**rsmF Ribosomal RNA small subunit methyltransferase F, Escherichia coli**

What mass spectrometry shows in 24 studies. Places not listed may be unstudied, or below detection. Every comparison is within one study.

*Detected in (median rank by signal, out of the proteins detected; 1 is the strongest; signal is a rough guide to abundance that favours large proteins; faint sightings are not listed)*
cultured cells (Escherichia coli with Escherichia virus T7) [no. 1200 of 2700 (1 study)]
cultured cells [no. 1100 of 2100 (17 studies, middle half 980 to 1300)]
biofilm [no. 1400 of 2400 (1 study)]

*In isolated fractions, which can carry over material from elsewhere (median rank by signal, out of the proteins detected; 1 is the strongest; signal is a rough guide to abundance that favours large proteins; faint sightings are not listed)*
cultured cells, 50S ribosomal subunits [no. 83 of 560 (1 study)]

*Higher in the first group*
90 min outgrowth vs stationary phase (0 min) — Escherichia coli K-12 cells growing in LB — quantified only in 90 min (n=2)
lon E240K suppressor vs rnpA49 parent, both at 40 C — Escherichia coli K-12 MG1655 cultures — 1.4x (n=2)
corramycin (0.125x MIC) vs DMSO — Escherichia coli ATCC 25922 cells grown in LB to early stationary phase — 1.7x (n=4)
glucose plus casamino acids vs glucose only, strain LY177 — Escherichia coli cells grown in M9 minimal medium — quantified only in LY177 CAA (n=3)
tolC ybjP double deletion vs wild type, stationary phase — Escherichia coli BW25113 cells grown in Mueller Hinton broth, stationary phase — 1.7x (n=3)

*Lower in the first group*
editing-deficient IleRS vs wild-type IleRS, both with clpB deletion and norvaline added — Escherichia coli K-12 cells — 1.7x (n=4)
norvaline added vs no addition, editing-deficient IleRS — Escherichia coli K-12 cells — quantified only in ed blank (n=4)
sdsR deletion vs wild type — Escherichia coli K-12 MG1655 cells grown in Gutnick minimal medium and nitrogen-starved for 24 h — 1.3x (n=3)
argR deletion vs wild type, both in glucose — Escherichia coli BW25113 cells grown in M9 minimal medium — quantified only in WT glucose (n=3)